Nol6 (Nucleolar protein 6), Rattus norvegicus [A0A096MKG2]

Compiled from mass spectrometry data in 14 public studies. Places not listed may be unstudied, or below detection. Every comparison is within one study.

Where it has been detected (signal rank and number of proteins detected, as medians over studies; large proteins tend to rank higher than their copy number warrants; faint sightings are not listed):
  heart primordium; rank 1100 of 7200 (1 study)
  RCS cells; rank 1000 of 3400 (1 study)
  primitive heart tube; rank 1700 of 7100 (1 study)
  R28 cells; rank 1500 of 4200 (1 study)
  INS-1 cells; rank 1600 of 5000 (1 study)
  ovary; rank 1400 of 2400 (1 study)
  astrocytes; rank 1800 of 3700 (1 study)
  NR8383 cells; rank 2600 of 6000 (1 study)
  bone marrow mesenchymal stromal cells; rank 2900 of 7300 (1 study)
  INS-1E cells; rank 3500 of 10000 (1 study)
  liver; rank 2600 of 3800 (2 studies, 2400 to 2800)
  neurointermediate lobe of pituitary; rank 4600 of 7800 (1 study)
  heart; rank 4400 of 6700 (1 study)

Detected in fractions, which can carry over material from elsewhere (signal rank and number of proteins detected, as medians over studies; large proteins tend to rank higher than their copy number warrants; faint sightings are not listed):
  INS-1E cells, nucleus; rank 780 of 9300 (1 study)

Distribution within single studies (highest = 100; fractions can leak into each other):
  fractions of INS-1E cells: nucleus 100, whole 9, membranes 3, cytoplasm 2

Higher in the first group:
  bile acid diet (1% w/w, 10 days) vs control diet — colonic epithelial cells isolated from male Wistar Munich rats — 1.4x (n=5)

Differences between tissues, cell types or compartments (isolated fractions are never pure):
  cytoplasm vs total lysate — Rattus norvegicus INS-1E cells — 8.5x lower (n=3)
  membrane fraction vs total lysate — Rattus norvegicus INS-1E cells — 4.1x lower (n=3)
  nucleus vs total lysate — Rattus norvegicus INS-1E cells — 11x higher (n=3)